**Polar metabolites in hearts of young adult male mice (positive-ion targeted assay)**

Hearts came from 10-week-old male C57BL/6J mice given a PBS injection as a sham control. Water-soluble metabolites were extracted with methanol and quantified by targeted HILIC LC-MS/MS in positive ion mode, covering amino acids, nucleosides, choline compounds and acylcarnitines.

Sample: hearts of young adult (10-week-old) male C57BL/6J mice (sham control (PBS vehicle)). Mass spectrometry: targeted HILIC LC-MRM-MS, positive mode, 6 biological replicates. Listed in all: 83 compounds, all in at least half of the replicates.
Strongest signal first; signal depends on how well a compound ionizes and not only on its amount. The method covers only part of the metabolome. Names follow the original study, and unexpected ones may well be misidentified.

* Creatine
* Adenosine
* Betaine
* CAR 2:0
* Glutamine
* Glutamic acid
* Taurine
* Inosine
* Carnitine
* Choline
* Nicotinamide
* Glycerophosphocholine
* GMP
* Arginine
* Histidine
* Alanine
* Lysine
* Aspartic acid
* Succinylcarnitine
* FAD
* Phenylalanine
* Hydroxyproline
* Leucine or Norleucine
* Cytidine
* Serine
* Carnosine
* Threonine
* Acetylcholine
* Proline
* Tyrosine
* UMP
* Isovalerylcarnitine
* S-Adenosylmethionine
* Guanosine
* N6,N6,N6-Trimethyllysine
* Uridine
* Asparagine
* Hypotaurine
* Phosphorylcholine
* Tryptophan
* Thiamine
* Creatinine
* S-Adenosylhomocysteine
* Methionine
* Valine
* Anserine
* Pipecolic acid
* Histamine
* Isoleucine or Alloisoleucine
* Trigonelline
* Ornithine
* Dimethylarginine
* 5'-Methylthioadenosine
* S-Methylcysteine
* 1-Methylnicotinamide
* NAD+
* Pyroglutamic acid
* Deoxycarnitine
* Deoxycytidine
* Glycine
* Argininosuccinic acid
* 2-Aminoisobutyric acid
* Riboflavin
* 1-Methylhistidine or 3-Methylhistidine
* Phosphocreatine
* Glutarylcarnitine
* Homoarginine
* CDP
* 1-Methyladenosine
* beta-Alanine
* Methionine sulfoxide
* Dimethylglycine
* Retinol
* Ethanolamine
* Guanine
* Homocitrulline
* cAMP
* N6-Acetyllysine
* Tryptamine
* 1-Methylhistamine
* Vitamin D3
* 7-Methylguanine
* N2,N2-Dimethylguanosine

Creatine sits at the top, followed by adenosine, betaine, acetylcarnitine, glutamine and glutamate. High adenosine and inosine can partly arise from ATP degradation between excision and freezing, so they should be read cautiously.